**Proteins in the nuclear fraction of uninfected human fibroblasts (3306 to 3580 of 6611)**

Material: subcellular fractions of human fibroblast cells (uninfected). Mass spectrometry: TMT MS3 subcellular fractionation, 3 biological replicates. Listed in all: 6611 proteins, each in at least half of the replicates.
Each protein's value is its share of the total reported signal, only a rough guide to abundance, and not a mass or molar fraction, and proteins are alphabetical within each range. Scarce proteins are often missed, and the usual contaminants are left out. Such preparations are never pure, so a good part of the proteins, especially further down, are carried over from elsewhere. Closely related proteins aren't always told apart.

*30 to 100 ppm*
gene name	description
ABLIM3	Actin-binding LIM protein 3
ABT1	Activator of basal transcription 1
ADSL	Adenylosuccinate lyase
AGL	Glycogen debranching enzyme
AIFM2	Ferroptosis suppressor protein 1
AIMP2	Aminoacyl tRNA synthase complex-interacting multifunctional protein 2
ALG9	Alpha-1,2-mannosyltransferase ALG9
AMOTL2	Angiomotin-like protein 2
ANAPC5	Anaphase-promoting complex subunit 5
APC	Adenomatous polyposis coli protein
APOL2	Apolipoprotein L2
ARAP1	Arf-GAP with Rho-GAP domain, ANK repeat and PH domain-containing protein 1
ARF1	ADP-ribosylation factor 1
ARFGAP2	ADP-ribosylation factor GTPase-activating protein 2
ARRB1	Beta-arrestin-1
ATN1	Atrophin-1
ATP5ME	ATP synthase F(0) complex subunit e, mitochondrial
ATP6V0A1	V-type proton ATPase 116 kDa subunit a 1
ATP6V0D1	V-type proton ATPase subunit d 1
ATP6V1D	V-type proton ATPase subunit D
BLTP3B	Bridge-like lipid transfer protein family member 3B
BPHL	Serine hydrolase BPHL
BUD13	BUD13 homolog
C17orf75	Protein Njmu-R1
C19orf47	Uncharacterized protein C19orf47
C1GALT1	Glycoprotein-N-acetylgalactosamine 3-beta-galactosyltransferase 1
C2CD5	C2 domain-containing protein 5
CALHM5	Calcium homeostasis modulator protein 5
CAMK2G	Calcium/calmodulin-dependent protein kinase type II subunit gamma
CAPN5	Calpain-5
CCDC51	Mitochondrial potassium channel
CD9	CD9 antigen
CDC20	Cell division cycle protein 20 homolog
CDC42EP1	Cdc42 effector protein 1
CDC42EP3	Cdc42 effector protein 3
CDK19	Cyclin-dependent kinase 19
CELF2	CUGBP Elav-like family member 2
CENPL	Centromere protein L
CENPN	Centromere protein N
CETN2	Centrin-2
CHTF18	Chromosome transmission fidelity protein 18 homolog
CLCN7	H(+)/Cl(-) exchange transporter 7
CLTB	Clathrin light chain B
CNOT2	CCR4-NOT transcription complex subunit 2
COG4	Conserved oligomeric Golgi complex subunit 4
CPT2	Carnitine O-palmitoyltransferase 2, mitochondrial
CPXM2	Inactive carboxypeptidase-like protein X2
CREB1	Cyclic AMP-responsive element-binding protein 1
CRELD1	Protein disulfide isomerase CRELD1
CSGALNACT2	Chondroitin sulfate N-acetylgalactosaminyltransferase 2
CSK	Tyrosine-protein kinase CSK
CSNK1E	Casein kinase I isoform epsilon
CSNK1G3	Casein kinase I isoform gamma-3
CWC25	Pre-mRNA-splicing factor CWC25 homolog
DCUN1D1	DCN1-like protein 1
DCUN1D5	DCN1-like protein 5
DDX3Y	ATP-dependent RNA helicase DDX3Y
DENR	Density-regulated protein
DHODH	Dihydroorotate dehydrogenase (quinone), mitochondrial
DIS3L2	DIS3-like exonuclease 2
DLC1	Rho GTPase-activating protein 7
DLGAP4	Disks large-associated protein 4
DPY19L1	Protein C-mannosyl-transferase DPY19L1
DTYMK	Thymidylate kinase
DUSP11	RNA/RNP complex-1-interacting phosphatase
DUSP12	Dual specificity protein phosphatase 12
DYNC2H1	Cytoplasmic dynein 2 heavy chain 1
EDC3	Enhancer of mRNA-decapping protein 3
EIF6	Eukaryotic translation initiation factor 6
ELOB	Elongin-B
EPG5	Ectopic P granules protein 5 homolog
EPN2	Epsin-2
ERI1	3'-5' exoribonuclease 1
EXT1	Exostosin-1
EXT2	Exostosin-2
FAHD2A	Oxaloacetate tautomerase FAHD2A, mitochondrial
FAM111B	Serine protease FAM111B
FAM120B	Constitutive coactivator of peroxisome proliferator-activated receptor gamma
FAM177A1	Protein FAM177A1
FAM20B	Glycosaminoglycan xylosylkinase
FAM76A	Protein FAM76A
FAM76B	Protein FAM76B
FAS	Tumor necrosis factor receptor superfamily member 6
FIBP	Acidic fibroblast growth factor intracellular-binding protein
FST	Follistatin
GADD45GIP1	Large ribosomal subunit protein mL64
GALNT4	Polypeptide N-acetylgalactosaminyltransferase 4
GCLM	Glutamate--cysteine ligase regulatory subunit
GGCX	Vitamin K-dependent gamma-carboxylase
GIT1	ARF GTPase-activating protein GIT1
GNL1	Guanine nucleotide-binding protein-like 1
GPT2	Alanine aminotransferase 2
GPX7	Glutathione peroxidase 7
HEATR5B	HEAT repeat-containing protein 5B
HIRA	Protein HIRA
HIRIP3	HIRA-interacting protein 3
HMCES	Abasic site processing protein HMCES
HMG20A	High mobility group protein 20A
HPCAL1	Hippocalcin-like protein 1
HPS3	BLOC-2 complex member HPS3
IFIT5	Interferon-induced protein with tetratricopeptide repeats 5
IFT80	Intraflagellar transport protein 80 homolog
INTS8	Integrator complex subunit 8
JUN	Transcription factor Jun
KDSR	3-ketodihydrosphingosine reductase
KGD4	Alpha-ketoglutarate dehydrogenase component 4
KIF13B	Kinesin-like protein KIF13B
KIF18B	Kinesin-like protein KIF18B
LACTB2	Endoribonuclease LACTB2
MAB21L2	Protein mab-21-like 2
MAGT1	Dolichyl-diphosphooligosaccharide--protein glycosyltransferase subunit MAGT1
MAIP1	m-AAA protease-interacting protein 1, mitochondrial
MALT1	Mucosa-associated lymphoid tissue lymphoma translocation protein 1
MAU2	MAU2 chromatid cohesion factor homolog
MEAF6	Chromatin modification-related protein MEAF6
MECR	Enoyl-[acyl-carrier-protein] reductase, mitochondrial
MED10	Mediator of RNA polymerase II transcription subunit 10
MEF2D	Myocyte-specific enhancer factor 2D
METTL16	RNA N(6)-adenosine-methyltransferase METTL16
MID1	E3 ubiquitin-protein ligase Midline-1
MLKL	Mixed lineage kinase domain-like protein
MLLT1	Protein ENL
MND1	Meiotic nuclear division protein 1 homolog
MOB4	MOB-like protein phocein
MPST	3-mercaptopyruvate sulfurtransferase
MRPL19	Large ribosomal subunit protein bL19m
MRPL21	Large ribosomal subunit protein bL21m
MRPL40	Large ribosomal subunit protein mL40
MRPL49	Large ribosomal subunit protein mL49
MRPL51	Large ribosomal subunit protein mL51
MTMR6	Phosphatidylinositol-3,5-bisphosphate 3-phosphatase MTMR6
MTX3	Metaxin-3
MVK	Mevalonate kinase
NAA10	N-alpha-acetyltransferase 10
NAA50	N-alpha-acetyltransferase 50
NADK2	NAD kinase 2, mitochondrial
NAE1	NEDD8-activating enzyme E1 regulatory subunit
NARS2	Asparaginyl-tRNA synthetase
NAXE	NAD(P)H-hydrate epimerase
NDUFA8	NADH dehydrogenase [ubiquinone] 1 alpha subcomplex subunit 8
NDUFAB1	Acyl carrier protein, mitochondrial
NDUFAF4	NADH dehydrogenase [ubiquinone] 1 alpha subcomplex assembly factor 4
NDUFB5	NADH dehydrogenase [ubiquinone] 1 beta subcomplex subunit 5, mitochondrial
NECTIN2	Nectin-2
NECTIN3	Nectin-3
NEGR1	Neuronal growth regulator 1
NEMP1	Nuclear envelope integral membrane protein 1
NFKB2	Nuclear factor NF-kappa-B p100 subunit
NHERF1	Na(+)/H(+) exchange regulatory cofactor NHE-RF1
NKAP	NF-kappa-B-activating protein
NLE1	Notchless protein homolog 1
NOP10	H/ACA ribonucleoprotein complex subunit 3
NR2F1	COUP transcription factor 1
NSUN5	28S rRNA (cytosine-C(5))-methyltransferase
NT5DC2	5'-nucleotidase domain-containing protein 2
NUB1	NEDD8 ultimate buster 1
NUCKS1	Nuclear ubiquitous casein and cyclin-dependent kinase substrate 1
ORC5	Origin recognition complex subunit 5
PARG	Poly(ADP-ribose) glycohydrolase
PATL1	Protein PAT1 homolog 1
PBX2	Pre-B-cell leukemia transcription factor 2
PBX3	Pre-B-cell leukemia transcription factor 3
PCCA	Propionyl-CoA carboxylase alpha chain, mitochondrial
PDE12	2',5'-phosphodiesterase 12
PFDN2	Prefoldin subunit 2
PGAM5	Serine/threonine-protein phosphatase PGAM5, mitochondrial
PHLDA2	Pleckstrin homology-like domain family A member 2
PIEZO1	Piezo-type mechanosensitive ion channel component 1
PIK3R3	Phosphatidylinositol 3-kinase regulatory subunit gamma
PIP5K1A	Phosphatidylinositol 4-phosphate 5-kinase type-1 alpha
PLCG1	1-phosphatidylinositol 4,5-bisphosphate phosphodiesterase gamma-1
PMM2	Phosphomannomutase 2
PMS2	Mismatch repair endonuclease PMS2
POLA2	DNA polymerase alpha subunit B
POLR3F	DNA-directed RNA polymerase III subunit RPC6
POSTN	Periostin
PPT1	Palmitoyl-protein thioesterase 1
PREPL	Prolyl endopeptidase-like
PRKACB	cAMP-dependent protein kinase catalytic subunit beta
PRKAR2B	cAMP-dependent protein kinase type II-beta regulatory subunit
PRPSAP1	Phosphoribosyl pyrophosphate synthase-associated protein 1
PRR12	Proline-rich protein 12
PRRC1	Protein PRRC1
PSMB4	Proteasome subunit beta type-4
PSME3IP1	PSME3-interacting protein
PTGES3	Prostaglandin E synthase 3
PTPN14	Tyrosine-protein phosphatase non-receptor type 14
PTPRG	Receptor-type tyrosine-protein phosphatase gamma
PTPRS	Receptor-type tyrosine-protein phosphatase S
PURB	Transcriptional regulator protein Pur-beta
PUS7L	Pseudouridylate synthase PUS7L
RAB8A	Ras-related protein Rab-8A
RABGEF1	Rab5 GDP/GTP exchange factor
RBMS2	RNA-binding motif, single-stranded-interacting protein 2
RBMS3	RNA-binding motif, single-stranded-interacting protein 3
RCC1L	RCC1-like G exchanging factor-like protein
RECK	Reversion-inducing cysteine-rich protein with Kazal motifs
RECQL5	ATP-dependent DNA helicase Q5
RIPK1	Receptor-interacting serine/threonine-protein kinase 1
RMC1	Regulator of MON1-CCZ1 complex
RPA2	Replication protein A 32 kDa subunit
RPL35	Large ribosomal subunit protein uL29
RPUSD2	Pseudouridylate synthase RPUSD2
S100A4	Protein S100-A4
SCD	Stearoyl-CoA desaturase
SCML2	Sex comb on midleg-like protein 2
SCPEP1	Retinoid-inducible serine carboxypeptidase
SDCBP	Syntenin-1
SEC61B	Protein transport protein Sec61 subunit beta
SERPINB7	Serpin B7
SGCB	Beta-sarcoglycan
SGF29	SAGA-associated factor 29
SH3GL1	Endophilin-A2
SH3GLB2	Endophilin-B2
SIL1	Nucleotide exchange factor SIL1
SKP2	S-phase kinase-associated protein 2
SLC27A1	Long-chain fatty acid transport protein 1
SLC38A2	Sodium-coupled neutral amino acid symporter 2
SMN1	Survival motor neuron protein
SNAP29	Synaptosomal-associated protein 29
SNRPE	Small nuclear ribonucleoprotein E
SPG7	Mitochondrial inner membrane m-AAA protease component paraplegin
STAT2	Signal transducer and activator of transcription 2
STBD1	Starch-binding domain-containing protein 1
STK39	STE20/SPS1-related proline-alanine-rich protein kinase
STK4	Serine/threonine-protein kinase 4
TACC3	Transforming acidic coiled-coil-containing protein 3
TACO1	Translational activator of cytochrome c oxidase 1
TAMM41	Phosphatidate cytidylyltransferase, mitochondrial
TAX1BP1	Tax1-binding protein 1
TBC1D15	TBC1 domain family member 15
TBC1D5	TBC1 domain family member 5
TBCD	Tubulin-specific chaperone D
TBCE	Tubulin-specific chaperone E
TCIRG1	V-type proton ATPase 116 kDa subunit a 3
TDRD7	Tudor domain-containing protein 7
TENT4B	Terminal nucleotidyltransferase 4B
THOC6	THO complex subunit 6
THSD4	Thrombospondin type-1 domain-containing protein 4
TIMM21	Mitochondrial import inner membrane translocase subunit Tim21
TIMM9	Mitochondrial import inner membrane translocase subunit Tim9
TMCO1	Calcium load-activated calcium channel
TMEM11	Transmembrane protein 11, mitochondrial
TMEM119	Transmembrane protein 119
TMEM165	Putative divalent cation/proton antiporter TMEM165
TMEM30A	Cell cycle control protein 50A
TNFAIP3	Tumor necrosis factor alpha-induced protein 3
TNPO3	Transportin-3
TOM1L2	TOM1-like protein 2
TOP3B	DNA topoisomerase 3-beta-1
TPCN1	Two pore channel protein 1
TRA2A	Transformer-2 protein homolog alpha
TRIM22	E3 ubiquitin-protein ligase TRIM22
TRMT61A	tRNA (adenine(58)-N(1))-methyltransferase catalytic subunit TRMT61A
UAP1L1	UDP-N-acetylhexosamine pyrophosphorylase-like protein 1
UBAP2	Ubiquitin-associated protein 2
UBASH3B	Ubiquitin-associated and SH3 domain-containing protein B
UBE2Z	Ubiquitin-conjugating enzyme E2 Z
UBFD1	Ubiquitin domain-containing protein UBFD1
UFSP2	Ufm1-specific protease 2
URB2	Unhealthy ribosome biogenesis protein 2 homolog
USP28	Ubiquitin carboxyl-terminal hydrolase 28
USP4	Ubiquitin carboxyl-terminal hydrolase 4
USP53	Ubiquitin carboxyl-terminal hydrolase 53
VPS51	Vacuolar protein sorting-associated protein 51 homolog
VPS52	Vacuolar protein sorting-associated protein 52 homolog
WDR44	WD repeat-containing protein 44
WDR89	WD repeat-containing protein 89
ZBTB1	Zinc finger and BTB domain-containing protein 1
ZC2HC1A	Zinc finger C2HC domain-containing protein 1A
ZGPAT	Zinc finger CCCH-type with G patch domain-containing protein
ZNF280C	Zinc finger protein 280C
ZNF609	Zinc finger protein 609
ZNF668	Zinc finger protein 668
ZZEF1	Zinc finger ZZ-type and EF-hand domain-containing protein 1